VC_1433 UspA domain-containing protein, Vibrio cholerae

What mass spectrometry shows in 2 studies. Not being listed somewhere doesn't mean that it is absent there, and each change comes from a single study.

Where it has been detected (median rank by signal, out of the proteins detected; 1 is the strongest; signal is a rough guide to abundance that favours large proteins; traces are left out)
cultured cells: no. 480 of 2200 (1 study)

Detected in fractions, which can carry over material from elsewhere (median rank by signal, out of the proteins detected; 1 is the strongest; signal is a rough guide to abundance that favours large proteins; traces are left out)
cultured cells, membranes: no. 420 of 1700 (1 study)

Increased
Vibrio cholerae cells | rpoN knockout vs wild type | 1.6x (n=4)
Vibrio cholerae cells | luxO knockout vs wild type | 1.4x (n=4)

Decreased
Vibrio cholerae cells | luxO and hapR double knockout vs luxO knockout | 1.7x (n=4)